## Proteins in serum-free conditioned medium of unstimulated mouse RAW 264.7 macrophages [1-227 of 683]

RAW 264.7 is a mouse macrophage-like cell line. The cells were grown in SILAC medium with the light (unlabelled) amino acids and moved to serum-free medium so that serum proteins would not swamp the cells' own output. The conditioned medium from unstimulated cells was collected and filtered to remove cells and debris before proteomic analysis.

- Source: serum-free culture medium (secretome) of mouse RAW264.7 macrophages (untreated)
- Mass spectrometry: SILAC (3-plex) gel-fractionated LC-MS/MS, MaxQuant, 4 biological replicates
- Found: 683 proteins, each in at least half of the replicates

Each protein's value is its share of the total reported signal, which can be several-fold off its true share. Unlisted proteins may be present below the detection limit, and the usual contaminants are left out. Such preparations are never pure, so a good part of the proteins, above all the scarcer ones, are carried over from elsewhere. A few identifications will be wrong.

Rank	Gene name	Protein	Amount (%)	Seen in	Known location
1	Actb	Actin, cytoplasmic 1	7	4/4	cytoplasm and cytoskeleton
2	Pkm	Pyruvate kinase PKM	4.4	4/4	cytoplasm and nucleus
3	Eno1	Alpha-enolase	3.1	4/4	cytoplasm and cell membrane
4	Lyz2	Lysozyme C-2	2.8	4/4	secreted
5	H4c1	Histone H4	2.8	4/4	nucleus and chromosome
6	Ldha	L-lactate dehydrogenase A chain	2.7	4/4	cytoplasm
7	Eef1a1	Elongation factor 1-alpha 1	2.7	4/4	cytoplasm and nucleus
8	Hspa8	Heat shock cognate 71 kDa protein	2.7	4/4	cytoplasm and melanosome
9	Aldoa	Fructose-bisphosphate aldolase A	2.3	4/4	cytoplasm and myofibril
10	B2m	Beta-2-microglobulin	2	4/4	secreted
11	H3-3a/H3c2/H3c1/…	Histone H3.3	1.4	4/4	nucleus and chromosome
12	Ctsb	Cathepsin B	1.4	4/4	lysosome and melanosome
13	Prdx1	Peroxiredoxin-1	1.4	4/4	cytoplasm
14	Pgk1	Phosphoglycerate kinase 1	1.3	4/4	cytoplasm and cytosol
15	Lcp1	Plastin-2	1.3	4/4	cytoplasm and cytoskeleton
16	Spp1	Osteopontin	1.3	4/4	secreted
17	Ctsd	Cathepsin D	1.2	4/4	lysosome and melanosome
18	Hist1h2ap/Hist1h2ao/Hist1h2an/…	Histone H2A type 1-P	1.2	4/4	nucleus and chromosome
19	Uba52/Rps27a/Ubb/…	Ubiquitin-ribosomal protein eL40 fusion protein	1.2	4/4	cytoplasm and nucleus
20	Lmna	Prelamin-A/C	1.1	4/4	nucleus and nucleoplasm
21	Hsp90ab1	Heat shock protein HSP 90-beta	1.1	4/4	cytoplasm and melanosome
22	Ctsa	Lysosomal protective protein	0.98	4/4	lysosome
23	Eef2	Elongation factor 2	0.98	4/4	cytoplasm and nucleus
24	Hist1h2bp/H2bc12/H2bc4/…	Histone H2B type 1-P	0.96	4/4	nucleus and chromosome
25	Gapdh	Glyceraldehyde-3-phosphate dehydrogenase	0.92	4/4	cytoplasm and cytosol
26	Nme2	Nucleoside diphosphate kinase B	0.91	4/4	cytoplasm and cell projection
27	Vim	Vimentin	0.78	4/4	cytoplasm and cytoskeleton
28	Ctsz	Cathepsin Z	0.76	4/4	lysosome
29	Ywhaz	14-3-3 protein zeta/delta	0.75	4/4	cytoplasm and melanosome
30	Ppia	Peptidyl-prolyl cis-trans isomerase A	0.73	4/4	cytoplasm and secreted
31	Tpi1	Triosephosphate isomerase	0.73	4/4	cytoplasm
32	Pgam1	Phosphoglycerate mutase 1	0.67	4/4	
33	Gpi	Glucose-6-phosphate isomerase	0.61	4/4	cytoplasm and secreted
34	Tkt	Transketolase	0.61	4/4	
35	Lpl	Lipoprotein lipase	0.61	4/4	cell membrane and secreted
36	Sod1	Superoxide dismutase [Cu-Zn]	0.6	4/4	cytoplasm and nucleus
37	Pdia3	Protein disulfide-isomerase A3	0.57	4/4	endoplasmic reticulum and melanosome
38	Hexb	Beta-hexosaminidase subunit beta	0.56	4/4	lysosome and cytoplasmic vesicle
39	Tuba1b	Tubulin alpha-1B chain	0.55	4/4	cytoplasm and cytoskeleton
40	P10404	MLV-related proviral Env polyprotein	0.54	4/4	virion membrane and cell membrane
41	Pfn1	Profilin-1	0.53	4/4	cytoplasm and cytoskeleton
42	Eef1g	Elongation factor 1-gamma	0.52	4/4	
43	Nucb1	Nucleobindin-1	0.52	4/4	Golgi and cytoplasm
44	Csf1r	Macrophage colony-stimulating factor 1 receptor	0.51	4/4	cell membrane
45	Plau	Urokinase-type plasminogen activator	0.5	4/4	secreted
46	Pgd	6-phosphogluconate dehydrogenase, decarboxylating	0.49	4/4	cytoplasm
47	Ca2	Carbonic anhydrase 2	0.48	4/4	cytoplasm and cell membrane
48	H2-L	H-2 class I histocompatibility antigen, L-D alpha chain	0.47	4/4	membrane
49	Msn	Moesin	0.45	4/4	cell membrane and cytoplasm
50	Gsn	Gelsolin	0.45	4/4	cytoplasm and cytoskeleton
51	Capg	Macrophage-capping protein	0.43	4/4	nucleus and cytoplasm
52	Cst3	Cystatin-C	0.43	4/4	secreted
53	Grn	Progranulin	0.39	4/4	secreted and lysosome
54	Ctss	Cathepsin S	0.39	4/4	lysosome and secreted
55	Cd14	Monocyte differentiation antigen CD14	0.37	4/4	cell membrane and secreted
56	Cap1	Adenylyl cyclase-associated protein 1	0.37	4/4	cell membrane
57	Gusb	Beta-glucuronidase	0.35	4/4	lysosome and endoplasmic reticulum
58	Rpsa	Small ribosomal subunit protein uS2	0.35	4/4	cell membrane and cytoplasm
59	Tubb4b/Tubb4a	Tubulin beta-4B chain	0.35	4/4	cytoplasm and cytoskeleton
60	Coro1a	Coronin-1A	0.35	4/4	cytoplasm and cytoskeleton
61	Ifitm3	Interferon-induced transmembrane protein 3	0.34	4/4	cell membrane and late endosome membrane
62	Ncl	Nucleolin	0.34	4/4	nucleus and nucleolus
63	Hexa	Beta-hexosaminidase subunit alpha	0.33	4/4	lysosome
64	S100a4	Protein S100-A4	0.33	4/4	secreted and nucleus
65	Arhgdia	Rho GDP-dissociation inhibitor 1	0.33	4/4	cytoplasm
66	Cct3	T-complex protein 1 subunit gamma	0.32	4/4	cytoplasm
67	Psat1	Phosphoserine aminotransferase	0.3	4/4	
68	Hnrnpa2b1	Heterogeneous nuclear ribonucleoproteins A2/B1	0.3	4/4	nucleus and nucleoplasm
69	Ywhae	14-3-3 protein epsilon	0.3	4/4	nucleus and cytoplasm
70	Tpm3-rs7	Tropomyosin 3, related sequence 7	0.3	4/4	
71	Got1	Aspartate aminotransferase, cytoplasmic	0.28	4/4	cytoplasm
72	Tln1	Talin-1	0.28	4/4	cell projection and ruffle membrane
73	Prdx4	Peroxiredoxin-4	0.28	4/4	cytoplasm and endoplasmic reticulum
74	Pcna	Proliferating cell nuclear antigen	0.27	4/4	nucleus
75	Cfl1	Cofilin-1	0.27	4/4	nucleus and cytoplasm
76	Eif4a1/Eif4a2	Eukaryotic initiation factor 4A-I	0.27	4/4	cytoplasm and perinuclear region
77	Taldo1	Transaldolase	0.26	4/4	nucleus and cytoplasm
78	Cct2	T-complex protein 1 subunit beta	0.25	4/4	cytoplasm
79	Fdps	Farnesyl pyrophosphate synthase	0.25	4/4	cytoplasm
80	Actn4	Alpha-actinin-4	0.25	4/4	nucleus and cytoplasm
81	Fth1	Ferritin heavy chain	0.25	4/4	cytoplasm and cytoplasmic vesicle
82	Rack1	Small ribosomal subunit protein RACK1	0.24	4/4	cell membrane and cytoplasm
83	Akr1b1	Aldo-keto reductase family 1 member B1	0.24	4/4	cytoplasm
84	Hspa5	Endoplasmic reticulum chaperone BiP	0.24	4/4	endoplasmic reticulum and melanosome
85	Atp6ap2	Renin receptor	0.24	4/4	endoplasmic reticulum and lysosome
86	Pa2g4	Proliferation-associated protein 2G4	0.24	4/4	cytoplasm and nucleus
87	Gdi2	Rab GDP dissociation inhibitor beta	0.23	4/4	cytoplasm and membrane
88	Hnrnpk	Heterogeneous nuclear ribonucleoprotein K	0.23	4/4	cytoplasm and nucleus
89	Tagln2	Transgelin-2	0.23	4/4	
90	Ran	GTP-binding nuclear protein Ran	0.23	4/4	nucleus and cytoplasm
91	Lgals3	Galectin-3	0.23	4/4	cytoplasm and nucleus
92	Rps3	Small ribosomal subunit protein uS3	0.23	4/4	cytoplasm and nucleus
93	Cct8	T-complex protein 1 subunit theta	0.22	4/4	cytoplasm and cytoskeleton
94	Ywhah	14-3-3 protein eta	0.22	4/4	cytoplasm
95	Psma1	Proteasome subunit alpha type-1	0.21	4/4	cytoplasm and nucleus
96	Ftl1	Ferritin light chain 1	0.21	4/4	cytoplasm and cytoplasmic vesicle
97	Lgals3bp	Galectin-3-binding protein	0.21	4/4	secreted and extracellular space
98	Prdx2	Peroxiredoxin-2	0.2	4/4	cytoplasm
99	Ctsl	Procathepsin L	0.2	4/4	lysosome and apical cell membrane
100	Idh1	Isocitrate dehydrogenase [NADP] cytoplasmic	0.19	4/4	cytoplasm and cytosol
101	Cct6a	T-complex protein 1 subunit zeta	0.19	4/4	cytoplasm
102	Hsp90aa1	Heat shock protein HSP 90-alpha	0.19	4/4	nucleus and cytoplasm
103	Cse1l	Exportin-2	0.18	4/4	cytoplasm and nucleus
104	Eef1d	Elongation factor 1-delta	0.18	4/4	nucleus
105	Ywhag	14-3-3 protein gamma	0.18	4/4	cytoplasm and cytosol
106	Naglu	Alpha-N-acetylglucosaminidase	0.18	3/4	
107	Flna	Filamin-A	0.18	4/4	cytoplasm and cell cortex
108	Psma5	Proteasome subunit alpha type-5	0.17	4/4	cytoplasm and nucleus
109	Rps16	Small ribosomal subunit protein uS9	0.17	4/4	cytoplasm and nucleus
110	P4hb	Protein disulfide-isomerase	0.17	4/4	endoplasmic reticulum and melanosome
111	Emilin2	EMILIN-2	0.17	4/4	secreted and extracellular space
112	Cct4	T-complex protein 1 subunit delta	0.17	4/4	cytoplasm and melanosome
113	Rps18	Small ribosomal subunit protein uS13	0.16	4/4	cytoplasm
114	Phgdh	D-3-phosphoglycerate dehydrogenase	0.16	4/4	
115	Tubb5	Tubulin beta-5 chain	0.16	4/4	cytoplasm and cytoskeleton
116	Eif5a	Eukaryotic translation initiation factor 5A-1	0.16	4/4	cytoplasm and nucleus
117	Vcp	Transitional endoplasmic reticulum ATPase	0.15	4/4	cytoplasm and cytosol
118	Mdh1	Malate dehydrogenase, cytoplasmic	0.15	4/4	cytoplasm and cytosol
119	Rplp0	Large ribosomal subunit protein uL10	0.15	4/4	nucleus and cytoplasm
120	Psma6	Proteasome subunit alpha type-6	0.15	4/4	cytoplasm and nucleus
121	S100a6	Protein S100-A6	0.15	4/4	nucleus and cytoplasm
122	Gm6793	Heterogeneous nuclear ribonucleoprotein A3	0.15	4/4	
123	Ckb	Creatine kinase B-type	0.15	4/4	cytoplasm and cytosol
124	Ccl4	C-C motif chemokine 4	0.14	4/4	secreted
125	Ddx39b/Ddx39a	Spliceosome RNA helicase Ddx39b	0.14	4/4	nucleus and cytoplasm
126	Mdh2	Malate dehydrogenase, mitochondrial	0.14	4/4	mitochondrion
127	Txn	Thioredoxin	0.14	4/4	nucleus and cytoplasm
128	Rps2	Small ribosomal subunit protein uS5	0.13	4/4	cytoplasm and nucleus
129	Pabpc1	Polyadenylate-binding protein 1	0.13	4/4	cytoplasm and stress granule
130	Stom	Stomatin	0.13	2/4	cell membrane and cytoplasm
131	Ptma	Prothymosin alpha	0.13	4/4	nucleus
132	Psmb1	Proteasome subunit beta type-1	0.13	4/4	cytoplasm and nucleus
133	Hnrnpa1	Heterogeneous nuclear ribonucleoprotein A1	0.12	4/4	nucleus and cytoplasm
134	Rps4x	Small ribosomal subunit protein eS4	0.12	4/4	cytoplasm and nucleus
135	Sfpq	Splicing factor, proline- and glutamine-rich	0.12	4/4	nucleus and cytoplasm
136	Actr2	Actin-related protein 2	0.12	3/4	cytoplasm and cytoskeleton
137	Psma7	Proteasome subunit alpha type-7	0.12	4/4	cytoplasm and nucleus
138	Cct5	T-complex protein 1 subunit epsilon	0.12	4/4	cytoplasm and cytoskeleton
139	Lipa	Lysosomal acid lipase/cholesteryl ester hydrolase	0.12	4/4	lysosome
140	Clic1	Chloride intracellular channel protein 1	0.12	4/4	nucleus and cytoplasm
141	Cltc	Clathrin heavy chain 1	0.12	4/4	cytoplasmic vesicle membrane and membrane
142	Prdx6	Peroxiredoxin-6	0.12	4/4	cytoplasm and lysosome
143	Set	Protein SET	0.11	4/4	cytoplasm and cytosol
144	Rcc2	Protein RCC2	0.11	4/4	nucleus and nucleolus
145	Rps9	Small ribosomal subunit protein uS4	0.11	4/4	cytoplasm and nucleus
146	Isyna1	Inositol-3-phosphate synthase 1	0.11	4/4	cytoplasm
147	Hspa4	Heat shock 70 kDa protein 4	0.11	4/4	cytoplasm
148	Psmb6	Proteasome subunit beta type-6	0.11	4/4	cytoplasm and nucleus
149	Wdr1	WD repeat-containing protein 1	0.11	4/4	cytoplasm and cytoskeleton
150	Npm1	Nucleophosmin	0.11	4/4	nucleus and nucleolus
151	Ywhab	14-3-3 protein beta/alpha	0.11	4/4	cytoplasm and melanosome
152	Calm3/Calm2/Calm1/…	Calmodulin-3	0.1	4/4	cytoplasm and cytoskeleton
153	G6pdx	Glucose-6-phosphate 1-dehydrogenase X	0.1	4/4	cytoplasm and cytosol
154	Psap	Prosaposin	0.1	4/4	secreted and lysosome
155	Rps20	Small ribosomal subunit protein uS10	0.1	4/4	cytoplasm
156	Fabp5	Fatty acid-binding protein 5	0.1	3/4	cytoplasm and nucleus
157	Arpc2	Actin-related protein 2/3 complex subunit 2	0.1	4/4	cytoplasm and cytoskeleton
158	Akr1a1	Aldo-keto reductase family 1 member A1	0.099	4/4	cytoplasm and cytosol
159	Psmb4	Proteasome subunit beta type-4	0.098	4/4	cytoplasm and nucleus
160	Rnh1	Ribonuclease inhibitor	0.096	4/4	cytoplasm and nucleus
161	Tpm3	Tropomyosin alpha-3 chain	0.094	4/4	cytoplasm and cytoskeleton
162	Atp6ap1	V-type proton ATPase subunit S1	0.094	4/4	endoplasmic reticulum and cytoplasmic vesicle
163	Hnrnpf	Heterogeneous nuclear ribonucleoprotein F	0.094	4/4	nucleus and nucleoplasm
164	Sh3bgrl3	SH3 domain-binding glutamic acid-rich-like protein 3	0.092	4/4	cytoplasm and cytosol
165	Pcbp1	Poly(rC)-binding protein 1	0.091	4/4	nucleus and cytoplasm
166	Tcp1	T-complex protein 1 subunit alpha	0.09	4/4	cytoplasm and cytosol
167	Vat1	Synaptic vesicle membrane protein VAT-1 homolog	0.089	3/4	cytoplasm and mitochondrion
168	Ube2n	Ubiquitin-conjugating enzyme E2 N	0.089	4/4	nucleus and cytoplasm
169	Ppib	Peptidyl-prolyl cis-trans isomerase B	0.088	4/4	endoplasmic reticulum and melanosome
170	Rps14	Small ribosomal subunit protein uS11	0.088	4/4	cytoplasm and nucleus
171	Plec	Plectin	0.084	3/4	cytoplasm and cytoskeleton
172	Rps8	Small ribosomal subunit protein eS8	0.084	4/4	cytoplasm and membrane
173	Plod1	Procollagen-lysine,2-oxoglutarate 5-dioxygenase 1	0.084	4/4	rough endoplasmic reticulum membrane
174	Ptpn6	Tyrosine-protein phosphatase non-receptor type 6	0.083	4/4	cytoplasm and nucleus
175	Cct7	T-complex protein 1 subunit eta	0.083	4/4	cytoplasm
176	Rps11	Small ribosomal subunit protein uS17	0.082	4/4	cytoplasm and nucleus
177	Gns	N-acetylglucosamine-6-sulfatase	0.082	2/4	lysosome
178	Fkbp4	Peptidyl-prolyl cis-trans isomerase FKBP4	0.081	3/4	cytoplasm and cytosol
179	Cndp2	Cytosolic non-specific dipeptidase	0.081	4/4	cytoplasm
180	Iqgap1	Ras GTPase-activating-like protein IQGAP1	0.08	4/4	cell membrane and nucleus
181	Arpc4	Actin-related protein 2/3 complex subunit 4	0.079	4/4	cytoplasm and cytoskeleton
182	Blvra	Biliverdin reductase A	0.078	4/4	cytoplasm and cytosol
183	Ppp2r1a	Serine/threonine-protein phosphatase 2A 65 kDa regulatory subunit A alpha isoform	0.077	4/4	cytoplasm and nucleus
184	Rpl12	Large ribosomal subunit protein uL11	0.075	4/4	cytoplasm
185	Mif	Macrophage migration inhibitory factor	0.075	3/4	secreted and cytoplasm
186	Rps26	Small ribosomal subunit protein eS26	0.075	4/4	cytoplasm and cytosol
187	Erh	Enhancer of rudimentary homolog	0.075	4/4	nucleus
188	Rps13	Small ribosomal subunit protein uS15	0.074	4/4	cytoplasm and nucleus
189	Rps19	Small ribosomal subunit protein eS19	0.074	4/4	cytoplasm and nucleus
190	H2-D1	H-2 class I histocompatibility antigen, D-P alpha chain	0.074	4/4	membrane
191	Rps25	Small ribosomal subunit protein eS25	0.073	4/4	cytoplasm
192	Tpp1	Tripeptidyl-peptidase 1	0.073	2/4	lysosome and melanosome
193	Usp14	Ubiquitin carboxyl-terminal hydrolase 14	0.072	4/4	cytoplasm and cell membrane
194	Hnrnpab	Heterogeneous nuclear ribonucleoprotein A/B	0.071	4/4	nucleus and cytoplasm
195	Vars1	Valine--tRNA ligase	0.071	4/4	
196	Rpl10a	Large ribosomal subunit protein uL1	0.071	3/4	cytoplasm
197	Aldoc	Fructose-bisphosphate aldolase C	0.07	4/4	
198	Fkbp1a	Peptidyl-prolyl cis-trans isomerase FKBP1A	0.07	4/4	cytoplasm and cytosol
199	Pgm1	Phosphoglucomutase-1	0.07	4/4	cytoplasm
200	Uba1	Ubiquitin-like modifier-activating enzyme 1	0.069	4/4	cytoplasm and mitochondrion
201	Myl6	Myosin light polypeptide 6	0.068	4/4	
202	Snrpd3	Small nuclear ribonucleoprotein Sm D3	0.067	4/4	cytoplasm and cytosol
203	Actr3	Actin-related protein 3	0.067	3/4	cytoplasm and cytoskeleton
204	Lgals1	Galectin-1	0.066	4/4	secreted and extracellular space
205	Got2	Aspartate aminotransferase, mitochondrial	0.065	4/4	mitochondrion and cell membrane
206	Clic4	Chloride intracellular channel protein 4	0.064	4/4	cytoplasm and cytoskeleton
207	Eif3e	Eukaryotic translation initiation factor 3 subunit E	0.063	4/4	cytoplasm and nucleus
208	Psma4	Proteasome subunit alpha type-4	0.063	3/4	cytoplasm and nucleus
209	Rps7	Small ribosomal subunit protein eS7	0.063	4/4	cytoplasm and cytoskeleton
210	Fasn	Fatty acid synthase	0.063	4/4	cytoplasm and melanosome
211	Ube2v1/Ube2v2	Ubiquitin-conjugating enzyme E2 variant 1	0.062	4/4	nucleus
212	Rpl4	Large ribosomal subunit protein uL4	0.062	4/4	cytoplasm
213	Capzb	F-actin-capping protein subunit beta	0.062	4/4	cytoplasm and cytoskeleton
214	Hars1	Histidine--tRNA ligase, cytoplasmic	0.061	4/4	cytoplasm
215	Rps15a	Small ribosomal subunit protein uS8	0.06	4/4	cytoplasm and nucleus
216	Dpysl2	Dihydropyrimidinase-related protein 2	0.06	4/4	cytoplasm and cytosol
217	Shmt2	Serine hydroxymethyltransferase, mitochondrial	0.06	3/4	mitochondrion and cytoplasm
218	Ahcy	Adenosylhomocysteinase	0.059	4/4	cytoplasm and melanosome
219	Atic	Bifunctional purine biosynthesis protein ATIC	0.059	4/4	cytoplasm and cytosol
220	Rpl15	Large ribosomal subunit protein eL15	0.058	4/4	cytoplasm
221	Rps5	Small ribosomal subunit protein uS7	0.058	2/4	cytoplasm and nucleus
222	Rpl6	Large ribosomal subunit protein eL6	0.057	4/4	cytoplasm and cytosol
223	Rplp2	Large ribosomal subunit protein P2	0.056	3/4	
224	Arsb	Arylsulfatase B	0.055	3/4	lysosome and cell surface
225	Pgls	6-phosphogluconolactonase	0.054	4/4	cytoplasm
226	Eif3f	Eukaryotic translation initiation factor 3 subunit F	0.054	3/4	cytoplasm
227	Khsrp	Far upstream element-binding protein 2	0.054	4/4	nucleus and cytoplasm

Values are each protein's share of the total measured protein signal, not absolute amounts. Classic macrophage secretory products are present, including lysozyme C-2, osteopontin, several lysosomal cathepsins, lipoprotein lipase and urokinase. The top of the list is nonetheless dominated by actin, glycolytic enzymes, chaperones and histones. These are intracellular proteins that reach culture medium through cell leakage, turnover or vesicle release rather than classical secretion. The MLV-related Env polyprotein comes from the murine leukemia retrovirus that this cell line carries and produces.